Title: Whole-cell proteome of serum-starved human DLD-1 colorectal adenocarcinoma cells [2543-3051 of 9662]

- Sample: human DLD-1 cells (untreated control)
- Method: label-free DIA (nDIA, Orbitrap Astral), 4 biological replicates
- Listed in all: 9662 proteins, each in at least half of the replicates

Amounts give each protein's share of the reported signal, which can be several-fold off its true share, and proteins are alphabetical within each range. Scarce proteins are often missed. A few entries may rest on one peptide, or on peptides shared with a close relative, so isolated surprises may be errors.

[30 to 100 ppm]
- AAMP, Angio-associated migratory cell protein
- AATF, Protein AATF
- ABCC4, ATP-binding cassette sub-family C member 4
- ABHD11, sn-1-specific diacylglycerol lipase ABHD11
- ACBD5, Acyl-CoA-binding domain-containing protein 5
- ACSL5, Long-chain-fatty-acid--CoA ligase 5
- ACTR1B, Beta-centractin
- ACY1, Aminoacylase-1
- ADAM10, Disintegrin and metalloproteinase domain-containing protein 10
- ADPRS, ADP-ribosylhydrolase ARH3
- AFG2A, ATPase family gene 2 protein homolog A
- AHCTF1, Protein ELYS
- AIFM2, Ferroptosis suppressor protein 1
- AK4, Adenylate kinase 4, mitochondrial
- ALDH6A1, Methylmalonate-semialdehyde/malonate-semialdehyde dehydrogenase [acylating], mitochondrial
- AMDHD2, N-acetylglucosamine-6-phosphate deacetylase
- ANAPC4, Anaphase-promoting complex subunit 4
- ANKFY1, Rabankyrin-5
- ANO10, Anoctamin-10
- AP3B2, AP-3 complex subunit beta-2
- APIP, Methylthioribulose-1-phosphate dehydratase
- APP, Amyloid-beta precursor protein
- APPL1, DCC-interacting protein 13-alpha
- ARAP1, Arf-GAP with Rho-GAP domain, ANK repeat and PH domain-containing protein 1
- ARFGEF1, Brefeldin A-inhibited guanine nucleotide-exchange protein 1
- ARFIP2, Arfaptin-2
- ARHGAP17, Rho GTPase-activating protein 17
- ARHGAP35, Rho GTPase-activating protein 35
- ARHGEF1, Rho guanine nucleotide exchange factor 1
- ARHGEF16, Rho guanine nucleotide exchange factor 16
- ARHGEF7, Rho guanine nucleotide exchange factor 7
- ARID1A, AT-rich interactive domain-containing protein 1A
- ARMC6, Armadillo repeat-containing protein 6
- ASCC2, Activating signal cointegrator 1 complex subunit 2
- ASL, Argininosuccinate lyase
- ATG16L1, Autophagy-related protein 16-1
- ATL2, Atlastin-2
- ATP2B3, Plasma membrane calcium-transporting ATPase 3
- ATP2C1, Calcium-transporting ATPase type 2C member 1
- ATP6AP1, V-type proton ATPase subunit S1
- ATP6AP2, Renin receptor
- BDH1, D-beta-hydroxybutyrate dehydrogenase, mitochondrial
- BIRC6, Dual E2 ubiquitin-conjugating enzyme/E3 ubiquitin-protein ligase BIRC6
- BLOC1S1, Biogenesis of lysosome-related organelles complex 1 subunit 1
- BRD4, Bromodomain-containing protein 4
- BRK1, Protein BRICK1
- C12orf57, Protein C10
- C5orf22, UPF0489 protein C5orf22
- CAMK2G, Calcium/calmodulin-dependent protein kinase type II subunit gamma
- CAP2, Adenylyl cyclase-associated protein 2
- CASP8, Caspase-8
- CAV1, Caveolin-1
- CBX1, Chromobox protein homolog 1
- CCDC22, Coiled-coil domain-containing protein 22
- CCDC93, Coiled-coil domain-containing protein 93
- CCNK, Cyclin-K
- CCS, Copper chaperone for superoxide dismutase
- CD2BP2, CD2 antigen cytoplasmic tail-binding protein 2
- CD59, CD59 glycoprotein
- CD81, CD81 antigen
- CDC42BPA, Serine/threonine-protein kinase MRCK alpha
- CDC42BPB, Serine/threonine-protein kinase MRCK beta
- CDK12, Cyclin-dependent kinase 12
- CDK7, Cyclin-dependent kinase 7
- CENPF, Centromere protein F
- CFDP1, Craniofacial development protein 1
- CGGBP1, CGG triplet repeat-binding protein 1
- CHAF1B, Chromatin assembly factor 1 subunit B
- CHCHD1, Small ribosomal subunit protein mS37
- CHD1L, Chromodomain-helicase-DNA-binding protein 1-like
- CHMP4A, Charged multivesicular body protein 4a
- CHMP5, Charged multivesicular body protein 5
- CHMP7, Charged multivesicular body protein 7
- CHP1, Calcineurin B homologous protein 1
- CIAO2B, Cytosolic iron-sulfur assembly component 2B
- CIP2A, Protein CIP2A
- CLDN7, Claudin-7
- CLPB, Mitochondrial disaggregase
- CNIH4, Protein cornichon homolog 4
- CNOT10, CCR4-NOT transcription complex subunit 10
- CNOT3, CCR4-NOT transcription complex subunit 3
- COA4, Cytochrome c oxidase assembly factor 4 homolog, mitochondrial
- COX6A1, Cytochrome c oxidase subunit 6A1, mitochondrial
- COX6B1, Cytochrome c oxidase subunit 6B1
- COX7A2L, Cytochrome c oxidase subunit 7A2-like, mitochondrial
- CPSF2, Cleavage and polyadenylation specificity factor subunit 2
- CPSF4, Cleavage and polyadenylation specificity factor subunit 4
- CRAT, Carnitine O-acetyltransferase
- CREB1, Cyclic AMP-responsive element-binding protein 1
- CRNKL1, Crooked neck-like protein 1
- CSTF1, Cleavage stimulation factor subunit 1
- CTDP1, RNA polymerase II subunit A C-terminal domain phosphatase
- CUL5, Cullin-5
- CWF19L1, CWF19-like protein 1
- CXADR, Coxsackievirus and adenovirus receptor
- CYBA, Cytochrome b-245 light chain
- DBR1, Lariat debranching enzyme
- DCTN3, Dynactin subunit 3
- DCTN4, Dynactin subunit 4
- DCTN5, Dynactin subunit 5
- DCUN1D1, DCN1-like protein 1
- DCUN1D5, DCN1-like protein 5
- DDB2, DNA damage-binding protein 2
- DDX10, Probable ATP-dependent RNA helicase DDX10
- DDX24, ATP-dependent RNA helicase DDX24
- DHPS, Deoxyhypusine synthase
- DHX16, Pre-mRNA-splicing factor ATP-dependent RNA helicase DHX16
- DHX8, ATP-dependent RNA helicase DHX8
- DIP2B, Disco-interacting protein 2 homolog B
- DNAJB12, DnaJ homolog subfamily B member 12
- DNASE2, Deoxyribonuclease-2-alpha
- DNTTIP2, Deoxynucleotidyltransferase terminal-interacting protein 2
- DPH5, Diphthine methyl ester synthase
- DPP7, Dipeptidyl peptidase 2
- DPP9, Dipeptidyl peptidase 9
- DRAP1, Dr1-associated corepressor
- DTD1, D-aminoacyl-tRNA deacylase 1
- DUOX2, Dual oxidase 2
- DUSP12, Dual specificity protein phosphatase 12
- DUSP23, Dual specificity protein phosphatase 23
- EED, Polycomb protein EED
- ELMOD2, ELMO domain-containing protein 2
- ELP2, Elongator complex protein 2
- EMC4, ER membrane protein complex subunit 4
- EMC7, Endoplasmic reticulum membrane protein complex subunit 7
- EMC8, ER membrane protein complex subunit 8
- ENDOG, Endonuclease G, mitochondrial
- ERAP1, Endoplasmic reticulum aminopeptidase 1
- ETNK2, Ethanolamine kinase 2
- EVPL, Envoplakin
- EXOC2, Exocyst complex component 2
- EXOC7, Exocyst complex component 7
- FAM83H, Protein FAM83H
- FBXO7, F-box only protein 7
- FCF1, rRNA-processing protein FCF1 homolog
- FER1L4, Fer-1-like protein 4
- FGD1, FYVE, RhoGEF and PH domain-containing protein 1
- FMC1, Protein FMC1 homolog
- FOXK1, Forkhead box protein K1
- FOXRED1, FAD-dependent oxidoreductase domain-containing protein 1
- FRG1, Protein FRG1
- FTSJ1, tRNA (cytidine(32)/guanosine(34)-2'-O)-methyltransferase
- GAA, Lysosomal alpha-glucosidase
- GABPA, GA-binding protein alpha chain
- GALNT2, Polypeptide N-acetylgalactosaminyltransferase 2
- GATAD2B, Transcriptional repressor p66-beta
- GBA1, Lysosomal acid glucosylceramidase
- GCDH, Glutaryl-CoA dehydrogenase, mitochondrial
- GDF15, Growth/differentiation factor 15
- GIGYF2, GRB10-interacting GYF protein 2
- GINS2, DNA replication complex GINS protein PSF2
- GINS3, DNA replication complex GINS protein PSF3
- GINS4, DNA replication complex GINS protein SLD5
- GMPR2, GMP reductase 2
- GNG5, Guanine nucleotide-binding protein G(I)/G(S)/G(O) subunit gamma-5
- GOLT1B, Vesicle transport protein GOT1B
- GPAA1, GPI-anchor transamidase component GPAA1
- GPX4, Phospholipid hydroperoxide glutathione peroxidase GPX4
- GSK3B, Glycogen synthase kinase-3 beta
- GSTZ1, Maleylacetoacetate isomerase
- GTF3C2, General transcription factor 3C polypeptide 2
- GTF3C3, General transcription factor 3C polypeptide 3
- GTF3C4, General transcription factor 3C polypeptide 4
- GTF3C5, General transcription factor 3C polypeptide 5
- GUK1, Guanylate kinase
- H2AC18, Histone H2A type 2-A
- H3C15, Histone H3.2
- HCCS, Holocytochrome c-type synthase
- HDAC6, Protein deacetylase HDAC6
- HEATR3, HEAT repeat-containing protein 3
- HIGD1A, HIG1 domain family member 1A, mitochondrial
- HLA-C, HLA class I histocompatibility antigen, C alpha chain
- HMBS, Porphobilinogen deaminase
- HMGCL, Hydroxymethylglutaryl-CoA lyase, mitochondrial
- HOXC10, Homeobox protein Hox-C10
- HPF1, Histone PARylation factor 1
- HS3ST3B1, Heparan sulfate glucosamine 3-O-sulfotransferase 3B1
- HSPA13, Heat shock 70 kDa protein 13
- HTATSF1, 17S U2 SnRNP complex component HTATSF1
- HTRA2, Serine protease HTRA2, mitochondrial
- ICMT, Protein-S-isoprenylcysteine O-methyltransferase
- IER3IP1, Immediate early response 3-interacting protein 1
- IFT27, Intraflagellar transport protein 27 homolog
- IPO11, Importin-11
- IQGAP2, Ras GTPase-activating-like protein IQGAP2
- IRF2BP2, Interferon regulatory factor 2-binding protein 2
- IRF2BPL, Probable E3 ubiquitin-protein ligase IRF2BPL
- ISOC2, Isochorismatase domain-containing protein 2
- ITPK1, Inositol-tetrakisphosphate 1-kinase
- ITPR3, Inositol 1,4,5-trisphosphate-gated calcium channel ITPR3
- IVD, Isovaleryl-CoA dehydrogenase, mitochondrial
- IWS1, Protein IWS1 homolog
- KDM2A, Lysine-specific demethylase 2A
- KDM3B, Lysine-specific demethylase 3B
- KIF2C, Kinesin-like protein KIF2C
- KIFC1, Kinesin-like protein KIFC1
- KNTC1, Kinetochore-associated protein 1
- KPNA4, Importin subunit alpha-3
- KRAS, GTPase KRas
- KRT16, Keratin, type I cytoskeletal 16
- LAMB1, Laminin subunit beta-1
- LAMTOR4, Ragulator complex protein LAMTOR4
- LANCL2, LanC-like protein 2
- LARS2, Leucine--tRNA ligase, mitochondrial
- LIG3, DNA ligase 3
- LLGL2, LLGL scribble cell polarity complex component 2
- LMO7, LIM domain only protein 7
- LNPK, Endoplasmic reticulum junction formation protein lunapark
- LPCAT1, Lysophosphatidylcholine acyltransferase 1
- LRPAP1, Alpha-2-macroglobulin receptor-associated protein
- LRRC57, Leucine-rich repeat-containing protein 57
- LSM14B, Protein LSM14 homolog B
- LTV1, Protein LTV1 homolog
- LUZP2, Leucine zipper protein 2
- MAGED2, Melanoma-associated antigen D2
- MAN2C1, Alpha-mannosidase 2C1
- MAP1S, Microtubule-associated protein 1S
- MDC1, Mediator of DNA damage checkpoint protein 1
- MDN1, Midasin
- MED1, Mediator of RNA polymerase II transcription subunit 1
- MED24, Mediator of RNA polymerase II transcription subunit 24
- METTL1, tRNA (guanine-N(7)-)-methyltransferase
- METTL13, eEF1A lysine and N-terminal methyltransferase
- METTL26, Methyltransferase-like 26
- METTL3, N(6)-adenosine-methyltransferase catalytic subunit METTL3
- MFAP1, Microfibrillar-associated protein 1
- MICOS13, MICOS complex subunit MIC13
- MIPEP, Mitochondrial intermediate peptidase
- MKKS, Alternative protein MKKS
- MLH1, DNA mismatch repair protein Mlh1
- MMAB, Corrinoid adenosyltransferase MMAB
- MMTAG2, Multiple myeloma tumor-associated protein 2
- MMUT, Methylmalonyl-CoA mutase, mitochondrial
- MOB1A, MOB kinase activator 1A
- MON2, Protein MON2 homolog
- MPG, DNA-3-methyladenine glycosylase
- MPHOSPH10, U3 small nucleolar ribonucleoprotein protein MPP10
- MPI, Mannose-6-phosphate isomerase
- MRPL13, Large ribosomal subunit protein uL13m
- MRPL16, Large ribosomal subunit protein uL16m
- MRPL18, Large ribosomal subunit protein uL18m
- MRPL20, Large ribosomal subunit protein bL20m
- MRPL21, Large ribosomal subunit protein bL21m
- MRPL23, Large ribosomal subunit protein uL23m
- MRPL28, Large ribosomal subunit protein bL28m
- MRPL43, Large ribosomal subunit protein mL43
- MRPL44, Large ribosomal subunit protein mL44
- MRPL46, Large ribosomal subunit protein mL46
- MRPL53, Large ribosomal subunit protein mL53
- MRPS31, Small ribosomal subunit protein mS31
- MSTO1, Protein misato homolog 1
- MT-ATP6, ATP synthase F(0) complex subunit a
- MTCH1, Mitochondrial carrier homolog 1
- MTIF2, Translation initiation factor IF-2, mitochondrial
- MTOR, Serine/threonine-protein kinase mTOR
- MTPAP, Poly(A) RNA polymerase, mitochondrial
- MTX1, Metaxin-1
- MVD, Diphosphomevalonate decarboxylase
- MVK, Mevalonate kinase
- MYO18A, Unconventional myosin-XVIIIa
- MYO1E, Unconventional myosin-Ie
- NACC1, Nucleus accumbens-associated protein 1
- NARS2, Asparaginyl-tRNA synthetase
- NCK1, SH2/SH3 adapter protein NCK1
- NCOA5, Nuclear receptor coactivator 5
- NDUFA6, NADH dehydrogenase [ubiquinone] 1 alpha subcomplex subunit 6
- NDUFAF4, NADH dehydrogenase [ubiquinone] 1 alpha subcomplex assembly factor 4
- NDUFB3, NADH dehydrogenase [ubiquinone] 1 beta subcomplex subunit 3
- NDUFC2, NADH dehydrogenase [ubiquinone] 1 subunit C2
- NFKB1, Nuclear factor NF-kappa-B p105 subunit
- NFS1, Cysteine desulfurase
- NFYC, Nuclear transcription factor Y subunit gamma
- NIPSNAP3A, Protein NipSnap homolog 3A
- NIT1, Deaminated glutathione amidase
- NKRF, NF-kappa-B-repressing factor
- NOL3, Nucleolar protein 3
- NOP14, Nucleolar protein 14
- NOP53, Ribosome biogenesis protein NOP53
- NOSIP, Nitric oxide synthase-interacting protein
- NRBP1, Nuclear receptor-binding protein
- NT5DC2, 5'-nucleotidase domain-containing protein 2
- NUCB1, Nucleobindin-1
- NUCKS1, Nuclear ubiquitous casein and cyclin-dependent kinase substrate 1
- NUDT1, Oxidized purine nucleoside triphosphate hydrolase
- NUDT19, Acyl-coenzyme A diphosphatase NUDT19
- NUDT9, ADP-ribose pyrophosphatase, mitochondrial
- NUP188, Nucleoporin NUP188
- OAS3, 2'-5'-oligoadenylate synthase 3
- OSBPL10, Oxysterol-binding protein-related protein 10
- OSBPL8, Oxysterol-binding protein-related protein 8
- OSTC, Oligosaccharyltransferase complex subunit OSTC
- PAF1, RNA polymerase II-associated factor 1 homolog
- PAK1IP1, p21-activated protein kinase-interacting protein 1
- PAM16, Mitochondrial import inner membrane translocase subunit TIM16
- PAPOLA, Poly(A) polymerase alpha
- PARN, Poly(A)-specific ribonuclease PARN
- PARP14, Protein mono-ADP-ribosyltransferase PARP14
- PAXX, Protein PAXX
- PCCB, Propionyl-CoA carboxylase beta chain, mitochondrial
- PCID2, PCI domain-containing protein 2
- PCYT2, Ethanolamine-phosphate cytidylyltransferase
- PDPR, Pyruvate dehydrogenase phosphatase regulatory subunit, mitochondrial
- PEF1, Peflin
- PELO, Protein pelota homolog
- PEX14, Peroxisomal membrane protein PEX14
- PEX19, Peroxisomal biogenesis factor 19
- PGGT1B, Geranylgeranyl transferase type-1 subunit beta
- PHAX, Phosphorylated adapter RNA export protein
- PICALM, Phosphatidylinositol-binding clathrin assembly protein
- PIGT, GPI-anchor transamidase component PIGT
- PIK3C3, Phosphatidylinositol 3-kinase catalytic subunit type 3
- PITHD1, PITH domain-containing protein 1
- PITRM1, Presequence protease, mitochondrial
- PLCH1, 1-phosphatidylinositol 4,5-bisphosphate phosphodiesterase eta-1
- PLD3, 5'-3' exonuclease PLD3
- PLPBP, Pyridoxal phosphate homeostasis protein
- PNKP, Bifunctional polynucleotide phosphatase/kinase
- POF1B, Protein POF1B
- POGZ, Pogo transposable element with ZNF domain
- POLD2, DNA polymerase delta subunit 2
- POLD3, DNA polymerase delta subunit 3
- POLE4, DNA polymerase epsilon subunit 4
- POLR1A, DNA-directed RNA polymerase I subunit RPA1
- POLR1B, DNA-directed RNA polymerase I subunit RPA2
- POLR1F, DNA-directed RNA polymerase I subunit RPA43
- POLR1G, DNA-directed RNA polymerase I subunit RPA34
- POLR2K, DNA-directed RNA polymerases I, II, and III subunit RPABC4
- PON2, Serum paraoxonase/arylesterase 2
- PPAN, Suppressor of SWI4 1 homolog
- PPIC, Peptidyl-prolyl cis-trans isomerase C
- PPIF, Peptidyl-prolyl cis-trans isomerase F, mitochondrial
- PPIG, Peptidyl-prolyl cis-trans isomerase G
- PPIL3, Peptidyl-prolyl cis-trans isomerase-like 3
- PPM1A, Protein phosphatase 1A
- PPP2R2D, Serine/threonine-protein phosphatase 2A 55 kDa regulatory subunit B delta isoform
- PPP2R5D, Serine/threonine-protein phosphatase 2A 56 kDa regulatory subunit delta isoform
- PRC1, Protein regulator of cytokinesis 1
- PRCP, Lysosomal Pro-X carboxypeptidase
- PRMT3, Protein arginine N-methyltransferase 3
- PRP4K, Serine/threonine-protein kinase PRP4 homolog
- PRPF38A, Pre-mRNA-splicing factor 38A
- PSAP, Prosaposin
- PSMD10, 26S proteasome non-ATPase regulatory subunit 10
- PSME3IP1, PSME3-interacting protein
- PTDSS1, Phosphatidylserine synthase 1
- PTER, N-acetyltaurine hydrolase
- PTPN2, Tyrosine-protein phosphatase non-receptor type 2
- PTPN6, Tyrosine-protein phosphatase non-receptor type 6
- PUM1, Pumilio homolog 1
- PUM3, Pumilio homolog 3
- QKI, KH domain-containing RNA-binding protein QKI
- RAB11FIP1, Rab11 family-interacting protein 1
- RAB22A, Ras-related protein Rab-22A
- RAB23, Ras-related protein Rab-23
- RAB27B, Ras-related protein Rab-27B
- RABEP2, Rab GTPase-binding effector protein 2
- RABL3, Rab-like protein 3
- RAD21, Double-strand-break repair protein rad21 homolog
- RAF1, RAF proto-oncogene serine/threonine-protein kinase
- RB1, Retinoblastoma-associated protein
- RBFOX2, RNA binding protein fox-1 homolog 2
- RBM22, Pre-mRNA-splicing factor RBM22
- RBM27, RNA-binding protein 27
- RBM47, RNA-binding protein 47
- RCOR1, REST corepressor 1
- RETSAT, All-trans-retinol 13,14-reductase
- RFX1, MHC class II regulatory factor RFX1
- RIDA, 2-iminobutanoate/2-iminopropanoate deaminase
- RIF1, Telomere-associated protein RIF1
- RING1, E3 ubiquitin-protein ligase RING1
- RMDN3, Regulator of microtubule dynamics protein 3
- RNF20, E3 ubiquitin-protein ligase BRE1A
- RNF213, E3 ubiquitin-protein ligase RNF213
- RNF40, E3 ubiquitin-protein ligase BRE1B
- RPIA, Ribose-5-phosphate isomerase
- RPS6KA1, Ribosomal protein S6 kinase alpha-1
- RRAGB, Ras-related GTP-binding protein B
- RRAGD, Ras-related GTP-binding protein D
- RRP7A, Ribosomal RNA-processing protein 7 homolog A
- RWDD4, RWD domain-containing protein 4
- SAAL1, Protein SAAL1
- SAMHD1, Deoxynucleoside triphosphate triphosphohydrolase SAMHD1
- SART1, U4/U6.U5 tri-snRNP-associated protein 1
- SBNO1, Protein strawberry notch homolog 1
- SCAF4, SR-related and CTD-associated factor 4
- SDAD1, Protein SDA1 homolog
- SDC1, Syndecan-1
- SEC24A, Protein transport protein Sec24A
- SEC24B, Protein transport protein Sec24B
- SEC62, Translocation protein SEC62
- SEH1L, Nucleoporin SEH1
- SERPINB5, Serpin B5
- SH3KBP1, SH3 domain-containing kinase-binding protein 1
- SIN3A, Paired amphipathic helix protein Sin3a
- SLC1A4, Neutral amino acid transporter A
- SLC25A12, Electrogenic aspartate/glutamate antiporter SLC25A12, mitochondrial
- SLC30A7, Zinc transporter 7
- SLIT1, Slit homolog 1 protein
- SMAP, Small acidic protein
- SMARCD2, SWI/SNF-related matrix-associated actin-dependent regulator of chromatin subfamily D member 2
- SMARCE1, SWI/SNF-related matrix-associated actin-dependent regulator of chromatin subfamily E member 1
- SNRNP27, U4/U6.U5 small nuclear ribonucleoprotein 27 kDa protein
- SNRPC, U1 small nuclear ribonucleoprotein C
- SNX17, Sorting nexin-17
- SPAG1, Sperm-associated antigen 1
- SPAG7, Sperm-associated antigen 7
- SPATS2L, SPATS2-like protein
- SPRYD4, SPRY domain-containing protein 4
- SSR3, Translocon-associated protein subunit gamma
- ST14, Suppressor of tumorigenicity 14 protein
- STAG2, Cohesin subunit SA-2
- STAM, Signal transducing adapter molecule 1
- STRN3, Striatin-3
- STX12, Syntaxin-12
- SULT2B1, Sulfotransferase 2B1
- SUPT6H, Transcription elongation factor SPT6
- SVIL, Supervillin
- TACC1, Transforming acidic coiled-coil-containing protein 1
- TACO1, Translational activator of cytochrome c oxidase 1
- TACSTD2, Tumor-associated calcium signal transducer 2
- TAOK1, Serine/threonine-protein kinase TAO1
- TAP1, Antigen peptide transporter 1
- TARS2, Threonine--tRNA ligase, mitochondrial
- TATDN1, Deoxyribonuclease TATDN1
- TBC1D10B, TBC1 domain family member 10B
- TBC1D9B, TBC1 domain family member 9B
- TBL2, Transducin beta-like protein 2
- TBRG4, FAST kinase domain-containing protein 4
- TCAF1, TRPM8 channel-associated factor 1
- TEX264, Testis-expressed protein 264
- TFB1M, Dimethyladenosine transferase 1, mitochondrial
- TFB2M, Dimethyladenosine transferase 2, mitochondrial
- TFCP2, Alpha-globin transcription factor CP2
- THEM6, Protein THEM6
- THOC1, THO complex subunit 1
- TIGAR, Fructose-2,6-bisphosphatase TIGAR
- TIMM8A, Mitochondrial import inner membrane translocase subunit Tim8 A
- TIMM9, Mitochondrial import inner membrane translocase subunit Tim9
- TKFC, Triokinase/FMN cyclase
- TLN2, Talin-2
- TMEM205, Transmembrane protein 205
- TMEM30A, Cell cycle control protein 50A
- TMEM70, Transmembrane protein 70, mitochondrial
- TMTC3, Protein O-mannosyl-transferase TMTC3
- TMX4, Thioredoxin-related transmembrane protein 4
- TNS1, Tensin-1
- TOM1L1, TOM1-like protein 1
- TOMM5, Mitochondrial import receptor subunit TOM5 homolog
- TOMM6, Mitochondrial import receptor subunit TOM6 homolog
- TP53BP1, TP53-binding protein 1
- TP53RK, EKC/KEOPS complex subunit TP53RK
- TPMT, Thiopurine S-methyltransferase
- TRIM33, E3 ubiquitin-protein ligase TRIM33
- TRIP6, Thyroid receptor-interacting protein 6
- TRMT5, tRNA (guanine(37)-N(1))-methyltransferase
- TRMT6, tRNA (adenine(58)-N(1))-methyltransferase non-catalytic subunit TRM6
- TSC22D1, TSC22 domain family protein 1
- TSPO, Translocator protein
- TSSC4, U5 small nuclear ribonucleoprotein TSSC4
- TTC19, Tetratricopeptide repeat protein 19, mitochondrial
- TUBGCP2, Gamma-tubulin complex component 2
- UBE2D1, Ubiquitin-conjugating enzyme E2 D1
- UBE2G1, Ubiquitin-conjugating enzyme E2 G1
- UBE2S, Ubiquitin-conjugating enzyme E2 S
- UBE2Z, Ubiquitin-conjugating enzyme E2 Z
- UBE3A, Ubiquitin-protein ligase E3A
- UBE3C, Ubiquitin-protein ligase E3C
- UBFD1, Ubiquitin domain-containing protein UBFD1
- UBL4A, Ubiquitin-like protein 4A
- UBL5, Ubiquitin-like protein 5
- UBXN7, UBX domain-containing protein 7
- UPF2, Regulator of nonsense transcripts 2
- URM1, Ubiquitin-related modifier 1
- USP4, Ubiquitin carboxyl-terminal hydrolase 4
- UTP11, Probable U3 small nucleolar RNA-associated protein 11
- UTP14C, U3 small nucleolar RNA-associated protein 14 homolog C
- UTRN, Utrophin
- VAC14, Protein VAC14 homolog
- VAMP7, Vesicle-associated membrane protein 7
- VMA21, Vacuolar ATPase assembly integral membrane protein VMA21
- VPS18, Vacuolar protein sorting-associated protein 18 homolog
- VPS26B, Vacuolar protein sorting-associated protein 26B
- VPS35L, VPS35 endosomal protein-sorting factor-like
- VPS45, Vacuolar protein sorting-associated protein 45
- VPS4A, Vacuolar protein sorting-associated protein 4A
- VPS52, Vacuolar protein sorting-associated protein 52 homolog
- VRK2, Serine/threonine-protein kinase VRK2
- VWA8, von Willebrand factor A domain-containing protein 8
- WAC, WW domain-containing adapter protein with coiled-coil
- WASL, Actin nucleation-promoting factor WASL
- WBP2, WW domain-binding protein 2
- WDHD1, WD repeat and HMG-box DNA-binding protein 1
- WDR11, WD repeat-containing protein 11
- WDR18, WD repeat-containing protein 18
- WDR26, WD repeat-containing protein 26
- WDR46, WD repeat-containing protein 46
- WDR74, WD repeat-containing protein 74
- WDR82, WD repeat-containing protein 82
- WFS1, Wolframin
- XPNPEP3, Xaa-Pro aminopeptidase 3
- XPO4, Exportin-4
- YME1L1, ATP-dependent zinc metalloprotease YME1L1
- YTHDC2, 3'-5' RNA helicase YTHDC2
- YY1, Transcriptional repressor protein YY1
- ZCCHC3, Zinc finger CCHC domain-containing protein 3
- ZCCHC8, Zinc finger CCHC domain-containing protein 8
- ZFR, Zinc finger RNA-binding protein
- ZNF622, Cytoplasmic 60S subunit biogenesis factor ZNF622
- ZNRD2, Protein ZNRD2